**Bos taurus DRAP1, Dr1-associated corepressor [Q2YDP3]**

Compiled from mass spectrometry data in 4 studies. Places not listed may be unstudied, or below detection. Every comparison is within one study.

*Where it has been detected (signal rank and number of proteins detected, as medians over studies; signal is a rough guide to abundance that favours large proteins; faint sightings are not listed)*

- myoblasts [rank 940 of 4800 (1 study)]
- submandibular gland [rank 1900 of 3100 (1 study)]
- testis [rank 2300 of 4400 (1 study)]
- kidney [rank 3500 of 5200 (1 study)]